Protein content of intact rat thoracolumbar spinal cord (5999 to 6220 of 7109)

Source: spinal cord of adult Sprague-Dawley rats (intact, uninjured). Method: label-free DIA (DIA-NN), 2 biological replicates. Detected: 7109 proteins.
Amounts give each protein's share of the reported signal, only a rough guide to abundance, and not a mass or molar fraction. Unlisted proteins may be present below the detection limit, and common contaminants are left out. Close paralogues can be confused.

  Protein FRG1 (Frg1) [A0A8I6ABR2] | 6.2 ppm
  RNA helicase (Ddx3) [A0A0G2K719] | 6.2 ppm
  E3 ubiquitin-protein ligase HERC2 (Herc2) [A0A0G2JUC9] | 6.2 ppm
  Voltage-dependent calcium channel gamma-8 subunit (Cacng8) [Q8VHW5] | 6.2 ppm
  Galactosylgalactosylxylosylprotein 3-beta-glucuronosyltransferase (B3gat3) [A0A8I6AFX5] | 6.2 ppm
  Neurotensin receptor type 2 (Ntsr2) [Q63384] | 6.1 ppm, seen in 1 of 2
  Centriole, cilia and spindle-associated protein (Ccsap) [D3ZZM9] | 6.1 ppm
  HEAT repeat-containing protein 5B (Heatr5a) [A0A8I6AF96] | 6.1 ppm
  Large ribosomal subunit protein eL38 (Rpl38) [P63174] | 6.1 ppm
  Lymphocyte-specific protein 1 (Lsp1) [A0A8I6GJU8] | 6.1 ppm
  Pleckstrin homology domain containing A1 (Plekha1) [A0A0G2K1A8] | 6.1 ppm
  Mitochondrial ornithine transporter 1 (Slc25a15) [A0A0G2K309] | 6.1 ppm
  Band 4.1-like protein 5 (Epb41l5) [Q5FVG2] | 6 ppm
  Mitoguardin 1 (Miga1) [A0A0G2K2T2] | 6 ppm
  Conserved oligomeric Golgi complex subunit 1 (Cog1) [A0A8I6AFV4] | 6 ppm
  HECT and RLD domain containing E3 ubiquitin protein ligase 3 (Herc3) [D3ZPP6] | 6 ppm
  Cerebral dopamine neurotrophic factor (Cdnf) [P0C5I0] | 6 ppm
  Voltage-gated inwardly rectifying potassium channel KCNH2 (Kcnh2) [O08962] | 6 ppm
  Transmembrane protein 178B (Tmem178b) [A0A8I6A4J4] | 6 ppm
  Lysophospholipid acyltransferase 7 (Mboat7) [G3V7N6] | 6 ppm
  Metallophosphoesterase MPPED2 (Mpped2) [B1WBP0] | 6 ppm
  DNA topoisomerase 2-alpha (Top2a) [P41516] | 6 ppm, seen in 1 of 2
  Forkhead box protein K1 (Foxk1) [D3ZU55] | 6 ppm
  Neurotensin/neuromedin N (Nts) [P20068] | 5.9 ppm
  Tumor protein p53 binding protein, 2 (Tp53bp2) [A0A8I6A5P5] | 5.9 ppm
  High affinity choline transporter 1 (Slc5a7) [Q9JMD7] | 5.9 ppm
  Adaptor related protein complex 5 subunit sigma 1 (Ap5s1) [A0A0G2K3F6] | 5.9 ppm
  Metabotropic glutamate receptor 2 (Grm2) [P31421] | 5.9 ppm
  Leucine-rich repeat and fibronectin type III domain-containing protein 1 (Lrfn1) [P0C7J6] | 5.9 ppm
  Spire-type actin nucleation factor 2 (Spire2) [A0A8I6A365] | 5.9 ppm, seen in 1 of 2
  Transmembrane protein 151A (Tmem151a) [M0RAG0] | 5.9 ppm
  OCIA domain containing 2 (Ociad2) [A0A8I5ZV64] | 5.9 ppm
  Beta-glucuronidase (Gusb) [P06760] | 5.9 ppm
  Biogenesis of lysosomal organelles complex 1 subunit 4 (Bloc1s4) [G3V6R9] | 5.8 ppm
  von Hippel-Lindau disease tumor suppressor (Vhl) [Q64259] | 5.8 ppm
  Alcohol dehydrogenase 1 (Adh1) [P06757] | 5.8 ppm
  Striated muscle-specific serine/threonine-protein kinase (Speg) [Q63638] | 5.8 ppm
  Lysosomal-trafficking regulator (Lyst) [A0A0G2K5V4] | 5.8 ppm, seen in 1 of 2
  E3 ubiquitin-protein ligase parkin (Prkn) [Q9JK66] | 5.8 ppm
  SR-related and CTD-associated factor 8 (Scaf8) [Q63623] | 5.8 ppm
  Chondroitin sulfate proteoglycan 5 (Cspg5) [Q9ERQ6] | 5.8 ppm
  Tubulin polyglutamylase complex subunit 1 (Tpgs1) [D4A463] | 5.8 ppm
  Calcipressin-1 (Rcan1) [A0A8I6AFT2] | 5.8 ppm
  Coagulation factor V (F5) [A0A0G2K3W2] | 5.8 ppm
  Golgin A7 family, member B (Golga7b) [F1M362] | 5.7 ppm
  Phosphoinositide 3-kinase adapter protein 1 (Pik3ap1) [F1M784] | 5.7 ppm, seen in 1 of 2
  Cleavage and polyadenylation specificity factor subunit 5 (Nudt21) [Q4KM65] | 5.7 ppm
  Family with sequence similarity 184, member A (Fam184a) [A0A8I5ZS46] | 5.7 ppm, seen in 1 of 2
  Signal recognition particle 19 kDa protein (Srp19) [A0A8I5Y7C0] | 5.7 ppm
  pantothenate kinase (Pank1) [A0A8I5ZUU2] | 5.7 ppm
  Kelch repeat and BTB domain containing 2 (Kbtbd2) [D3ZVS6] | 5.7 ppm
  Filamin-A-interacting protein 1 (Filip1) [Q8K4T4] | 5.7 ppm
  Small ribosomal subunit protein uS11m (Mrps11) [D4A040] | 5.7 ppm
  BCL2 interacting protein 3 like (Bnip3l) [A0A8I6ACG8] | 5.7 ppm
  S-phase cyclin A-associated protein in the ER (Scaper) [F1LRM0] | 5.7 ppm
  Transmembrane protein 168 (Tmem168) [Q5PQM0] | 5.7 ppm, seen in 1 of 2
  AN1-type zinc finger protein 2B (Zfand2b) [Q4KLG9] | 5.7 ppm
  BICD cargo adaptor 1 (Bicd1) [A0A8I5ZKI9] | 5.7 ppm
  UAP56-interacting factor (Fyttd1) [Q7TQ84] | 5.7 ppm
  LSM12 homolog (Lsm12) [A0A8I6GM11] | 5.6 ppm
  Transcription elongation factor SPT4 (Supt4h1) [B5DEM7] | 5.6 ppm
  Solute carrier organic anion transporter family member 1A4 (Slco1a4) [O35913] | 5.5 ppm
  Zinc finger CCCH-type containing 7B (Zc3h7b) [A0A0G2K214] | 5.5 ppm
  Leucine rich repeat containing 4C (Lrrc4c) [D3ZXT1] | 5.5 ppm
  Synaptotagmin-6 (Syt6) [Q62746] | 5.5 ppm
  ER membrane protein complex subunit 5 (Mmgt1) [B5DF51] | 5.5 ppm, seen in 1 of 2
  Adipocyte enhancer-binding protein 1 (Aebp1) [A2RUV9] | 5.5 ppm
  WW and C2 domain containing 2 (Wwc2) [D4AEJ5] | 5.5 ppm
  Sequestosome-1 (Sqstm1) [O08623] | 5.5 ppm
  Translation initiation factor eIF2 assembly protein (Cdc123) [Q62834] | 5.5 ppm
  non-specific serine/threonine protein kinase (Aatk) [A0A8I6AUM9] | 5.5 ppm
  non-specific serine/threonine protein kinase (Map4k4) [A0A8I6ADP3] | 5.5 ppm
  DNA replication licensing factor MCM7 (Mcm7) [A6KSS8] | 5.5 ppm, seen in 1 of 2
  Interleukin-1 receptor-associated kinase 1 (Irak1) [A0A0G2JYX9] | 5.5 ppm
  Syncoilin, intermediate filament protein (Sync) [D3ZM91] | 5.4 ppm
  Chitobiosyldiphosphodolichol beta-mannosyltransferase (Alg1) [D4A5S6] | 5.4 ppm, seen in 1 of 2
  non-specific serine/threonine protein kinase (Ksr2) [A0A8I5Y9T2] | 5.4 ppm
  Ras-related protein Rab-30 (Rab30) [A0A0G2JTT4] | 5.4 ppm
  TBL1X/Y related 1 (Tbl1x) [A0A0G2JY80] | 5.4 ppm
  Small ribosomal subunit protein uS5m (Mrps5) [A0A0G2K591] | 5.4 ppm
  UPF0598 protein C8orf82 homolog (Q642A4) | 5.4 ppm
  SEC61 translocon subunit alpha 2 (Sec61a2) [A0A8I6AA70] | 5.4 ppm
  DNA repair protein RAD50 (Rad50) [Q9JIL8] | 5.3 ppm
  Protein ABHD15 (Abhd15) [D3Z8B6] | 5.3 ppm, seen in 1 of 2
  Non-histone chromosomal protein HMG-17 (Hmgn2) [P18437] | 5.3 ppm
  LIM domain-containing protein 1 (Limd1) [B5DEH0] | 5.3 ppm
  LIM and senescent cell antigen-like-containing domain protein (Lims2) [A0A8I6GK29] | 5.3 ppm
  Glucose-6-phosphate exchanger SLC37A2 (Slc37a2) [A0A096MJU4] | 5.3 ppm, seen in 1 of 2
  SWI/SNF-related matrix-associated actin-dependent regulator of chromatin subfamily D member 2 (Smarcd2) [O54772] | 5.3 ppm
  CD34 molecule (Cd34) [B1PLB1] | 5.3 ppm
  Peroxisomal biogenesis factor 3 (Pex3) [Q9JJK4] | 5.3 ppm
  Protein AAR2 homolog (Aar2) [A0A0G2K0P7] | 5.3 ppm
  Protein NNX3 (Uri1) [A0A8I6A6M3] | 5.3 ppm
  Stromal cell-derived factor 2-like 1 (Sdf2l1) [D4A9Y0] | 5.3 ppm
  Transmembrane channel-like protein (Tmc6) [A0A0G2JT44] | 5.3 ppm
  A disintegrin and metalloproteinase with thrombospondin motifs 4 (Adamts4) [D4A0C5] | 5.3 ppm, seen in 1 of 2
  Interferon gamma inducible protein 47 (Ifi47) [E9PU10] | 5.2 ppm
  Podocalyxin (Podxl) [Q9WTQ2] | 5.2 ppm
  Nitric oxide synthase 3 (Nos3) [Q62600] | 5.2 ppm
  3',5'-cyclic-AMP phosphodiesterase 4A (Pde4a) [P54748] | 5.2 ppm, seen in 1 of 2
  Lysophosphatidylcholine acyltransferase 4 (Lpcat4) [D3ZR52] | 5.2 ppm
  Cytochrome c oxidase assembly factor 7 (Coa7) [D4AC65] | 5.2 ppm
  High mobility group protein HMG-I/HMG-Y (Hmga1) [Q8K585] | 5.2 ppm
  Sorting nexin-8 (Snx8) [A0A8I6A8L9] | 5.2 ppm
  CUGBP Elav-like family member 1 (Celf1) [Q4QQT3] | 5.1 ppm
  3'-5' exoribonuclease 1 (Eri1) [Q5FVR4] | 5.1 ppm
  Glycine cleavage system P protein (Gldc) [D4A5Q9] | 5.1 ppm
  E3 ubiquitin-protein ligase Praja-2 (Pja2) [Q63364] | 5.1 ppm
  Zinc phosphodiesterase ELAC protein 1 (Elac1) [D3ZB91] | 5.1 ppm
  Serine/threonine-protein phosphatase (Ppp3cc) [A0A0G2K820] | 5.1 ppm
  Matrilin-2 (Matn2) [F1LXS3] | 5.1 ppm
  Secretion regulating guanine nucleotide exchange factor (Sergef) [A0A8I6A4R2] | 5 ppm
  ubiquitinyl hydrolase 1 (Otud4) [F1M7Q7] | 5 ppm
  Queuine tRNA-ribosyltransferase catalytic subunit 1 (Qtrt1) [Q4QR99] | 5 ppm
  Anaphase-promoting complex subunit 4 (Anapc4) [A0A8I5ZJP1] | 5 ppm
  Peptidyl-prolyl cis-trans isomerase (Ppic) [F7FHM1] | 5 ppm
  Tyrosine-protein kinase Fgr (Fgr) [Q6P6U0] | 5 ppm, seen in 1 of 2
  F-box protein 22 (Fbxo22) [F7EM85] | 5 ppm, seen in 1 of 2
  Serine incorporator 1 (Serinc1) [Q7TNK0] | 5 ppm
  UDP-glucuronosyltransferase (Ugt1a7c) [A6JQH7] | 5 ppm
  WD repeat and SOCS box-containing protein 2 (Wsb2) [A0A8I5Y8A6] | 5 ppm
  Rho-related BTB domain-containing protein 3 (Rhobtb3) [D3ZW90] | 5 ppm, seen in 1 of 2
  Calcineurin B homologous protein 2 (Chp2) [Q810D1] | 5 ppm, seen in 1 of 2
  Delta and Notch-like epidermal growth factor-related receptor (Dner) [A0A1W2Q656] | 5 ppm
  Acyl-coenzyme A thioesterase 1 (Acot1) [O88267] | 5 ppm
  SEC14 domain and spectrin repeat-containing protein 1 (Sestd1) [A0A8I6AT73] | 5 ppm
  Diablo IAP-binding mitochondrial protein (Diablol1) [D4A7Z5] | 4.9 ppm
  Immunoglobulin superfamily member 1 (Igsf1) [Q925N6] | 4.9 ppm
  High affinity immunoglobulin gamma Fc receptor I (Fcgr1a) [A0A0B4J2J0] | 4.9 ppm
  Stefin-2-like (LOC120095659) [F1M861] | 4.9 ppm
  DDB1- and CUL4-associated factor 8 (Dcaf8) [Q5U2M6] | 4.9 ppm
  Testican-3 (Spock3) [D3ZUT1] | 4.9 ppm, seen in 1 of 2
  tRNA (34-2'-O)-methyltransferase regulator WDR6 (Wdr6) [Q5XFW6] | 4.9 ppm
  cAMP and cAMP-inhibited cGMP 3',5'-cyclic phosphodiesterase 10A (Pde10a) [Q9QYJ6] | 4.9 ppm
  Similar to human chromosome 4 open reading frame 33 (C2h4orf33) [A0A8I6A1R0] | 4.9 ppm
  ADP-ribosylation factor 2 (Arf2) [P84082] | 4.9 ppm
  Transient receptor potential cation channel, subfamily C, member 4 associated protein (Trpc4ap) [A6KI52] | 4.9 ppm
  Dual specificity phosphatase 14 (Dusp14) [A1EC97] | 4.9 ppm
  Sodium-coupled neutral amino acid transporter 7 (Slc38a7) [Q6JWR2] | 4.9 ppm
  Cytosolic Fe-S cluster assembly factor NUBP1 (Nubp1) [Q5I0L4] | 4.8 ppm
  Solute carrier family 43 member 1 (Slc43a1) [A0A8I6AC62] | 4.8 ppm
  Small ribosomal subunit protein uS14 (Rps29) [P62275] | 4.8 ppm
  Matrilin-3 (Matn3) [A0A0G2JYF9] | 4.8 ppm, seen in 1 of 2
  G-protein coupled receptor-associated sorting protein 1 (Gprasp1) [Q920R4] | 4.8 ppm
  Large ribosomal subunit protein uL5 (Rpl11) [P62914] | 4.8 ppm
  RNA methyltransferase (Mepce) [G3V656] | 4.8 ppm
  Hemoglobin alpha, adult chain 2 (Hba-a1) [A0A8I6GMB4] | 4.8 ppm
  PX domain-containing protein kinase-like protein (Pxk) [Q4FZZ1] | 4.7 ppm
  Tetraspanin (Tspan7) [B0BNE7] | 4.7 ppm
  Interferon-induced protein 35 (Ifi35) [A0A8I6ACU1] | 4.7 ppm
  BTB/POZ domain-containing protein KCTD3 (Kctd3) [D3ZNX0] | 4.7 ppm
  RCC1 and BTB domain containing protein 1 (Rcbtb1) [A0A0G2JU79] | 4.7 ppm, seen in 1 of 2
  Induced myeloid leukemia cell differentiation protein Mcl-1 homolog (Mcl1) [Q9Z1P3] | 4.7 ppm
  Neutrophil cytosol factor 4 (Ncf4) [A0A8I5ZNF3] | 4.7 ppm, seen in 1 of 2
  Rho GTPase activating protein 25 (Arhgap25) [A0A8I6A5M6] | 4.7 ppm
  Pleckstrin (Plek) [Q4KM33] | 4.7 ppm
  Lysine-specific histone demethylase (Kdm1a) [A0A0G2K736] | 4.7 ppm
  Heat shock 70 kDa protein 14 (Hspa14) [Q6AYB4] | 4.6 ppm
  Kelch domain containing 4 (Klhdc4) [A0A8I5XWU7] | 4.6 ppm
  Copine-9 (Cpne9) [Q5BJS7] | 4.6 ppm
  Transmembrane 9 superfamily member 4 (Tm9sf4) [Q4KLL4] | 4.6 ppm
  Kirre like nephrin family adhesion molecule 3 (Kirrel3) [A0A0G2K5L4] | 4.6 ppm
  Leucine rich repeat containing 20 (Lrrc20) [F1LUD9] | 4.6 ppm
  Mannose-binding protein A (Mbl1) [P19999] | 4.6 ppm, seen in 1 of 2
  Platelet glycoprotein Ib beta chain (Gp1bb) [Q9JJM7] | 4.6 ppm
  Myocardin related transcription factor B (Mrtfb) [A0A8I6A614] | 4.5 ppm
  DNA replication licensing factor MCM3 (Mcm3) [D3ZFP4] | 4.5 ppm, seen in 1 of 2
  Nuclear pore complex protein Nup88 (Nup88) [O08658] | 4.5 ppm
  ATP-binding cassette sub-family B member 6 (Abcb6) [O70595] | 4.5 ppm
  Cytochrome c oxidase assembly factor 5 (ENSRNOG00000064457) [A0A8I6A3F1] | 4.5 ppm
  Transformer-2 protein homolog alpha (Tra2a) [A0A8I5ZXL0] | 4.5 ppm
  E3 ubiquitin-protein ligase TRIM33 (Trim33) [D3ZUM5] | 4.5 ppm
  Cold-inducible RNA-binding protein (Cirbp) [P60825] | 4.5 ppm
  Potassium voltage-gated channel subfamily A member 3 (Kcna3) [P15384] | 4.5 ppm
  Plasmanylethanolamine desaturase 1 (Peds1) [A0A0G2KB37] | 4.5 ppm
  RT1 class II, locus Da (RT1-Da) [Q6MG98] | 4.5 ppm
  Protein polybromo-1 (Pbrm1) [A0A8I5ZMW9] | 4.5 ppm
  Nidogen-2 (Nid2) [B5DFC9] | 4.5 ppm
  Transmembrane protein 177 (Tmem177) [Q4KM93] | 4.5 ppm
  Fibrillarin-like 1 (Fbll1) [D3ZVA5] | 4.4 ppm
  Dual 3',5'-cyclic-AMP and -GMP phosphodiesterase 11A (Pde11a) [Q8VID6] | 4.4 ppm
  FYN-binding protein 1 (Fyb1) [D3ZIE4] | 4.4 ppm, seen in 1 of 2
  tRNA N(3)-cytidine methyltransferase (Mettl2) [A0A8I6GDZ5] | 4.4 ppm
  G protein-activated inward rectifier potassium channel 1 (Kcnj3) [P63251] | 4.4 ppm
  Coagulation factor XIII B chain (F13b) [B1H260] | 4.4 ppm, seen in 1 of 2
  Four and a half LIM domains protein 3 (Fhl3) [A0A8I5ZYD8] | 4.4 ppm
  CXC chemokine RTCK1 (Ppbp) [A6KKE5] | 4.4 ppm
  Metastasis associated 1 (Mta1) [A0A140TA98] | 4.4 ppm
  Reticulocalbin-3 (Rcn3) [I6L9G5] | 4.4 ppm
  Apoptosis and caspase activation inhibitor (Aven) [A0A8I6G485] | 4.4 ppm
  GPI inositol-deacylase (Pgap1) [Q765A7] | 4.4 ppm
  Synaptotagmin-like protein 2 (Sytl2) [A0A8I5Y7C8] | 4.3 ppm
  Large ribosomal subunit protein eL33 (Rpl35a) [P04646] | 4.3 ppm
  Spire-type actin nucleation factor 1 (Spire1) [A0A0G2JZR0] | 4.3 ppm
  Integrator complex subunit 1 (Ints1) [F1M8D7] | 4.3 ppm, seen in 1 of 2
  Ral GEF with PH domain and SH3 binding motif 2 (Ralgps2) [A0A0G2JTI5] | 4.3 ppm
  Replication factor C subunit 4 (Rfc4) [B4F778] | 4.3 ppm
  BPTF-associated chromatin complex component 1 (Bacc1) [A0A8I5ZM61] | 4.3 ppm
  Paxillin (Pxn) [Q66H76] | 4.3 ppm
  Acyl-CoA binding domain containing 4 (Acbd4) [A0A8L2UHQ5] | 4.3 ppm
  WD and tetratricopeptide repeats protein 1 (Wdtc1) [A0A8I5ZUM7] | 4.3 ppm
  Chloride intracellular channel protein 5 (Clic5) [Q9EPT8] | 4.3 ppm, seen in 1 of 2
  Chitotriosidase-1 (Chit1) [A0S5V8] | 4.3 ppm, seen in 1 of 2
  Eukaryotic translation initiation factor 4E binding protein 2 (Eif4ebp2) [Q497A9] | 4.3 ppm
  Potassium channel tetramerization domain containing 6 (Kctd6) [G3V6Z2] | 4.3 ppm, seen in 1 of 2
  Anthrax toxin receptor 1 (Antxr1) [Q0PMD2] | 4.2 ppm
  Diacylglycerol lipase-alpha (Dagla) [Q5YLM1] | 4.2 ppm
  SH2 domain containing 3C (Sh2d3c) [A0A0G2JYH7] | 4.2 ppm
  Golgi transport 1B (Golt1b) [A0A0G2JXC0] | 4.2 ppm, seen in 1 of 2
  Pleckstrin homology-like domain family A member 3 (Phlda3) [Q5PQT7] | 4.2 ppm
  Mediator of RNA polymerase II transcription subunit 30 (Med30) [A0A0G2JWW8] | 4.2 ppm
  HEAT repeat-containing protein 3 (Heatr3) [D3ZV81] | 4.2 ppm
  Protein phosphatase 1 regulatory inhibitor subunit 16B (Ppp1r16b) [D4AA72] | 4.2 ppm
  RNA-binding protein 42 (Rbm42) [Q6AXT7] | 4.2 ppm
  Ashwin (C9h2orf49) [A0A8I5ZYG6] | 4.2 ppm
  DNA-directed RNA polymerase subunit beta (Polr2b) [G3V8Y5] | 4.1 ppm
  Golgi reassembly-stacking protein 1 (Gorasp1) [O35254] | 4.1 ppm
  NADH dehydrogenase [ubiquinone] 1 alpha subcomplex assembly factor 3 (Ndufaf3) [O08776] | 4.1 ppm
  Pro-cathepsin H (Ctsh) [P00786] | 4.1 ppm
  Glutaminyl-peptide cyclotransferase (Qpct) [D4AC85] | 4.1 ppm
  Thrombospondin-4 (Thbs4) [P49744] | 4.1 ppm
  Exportin-5 (Xpo5) [A0A8I6AKL8] | 4.1 ppm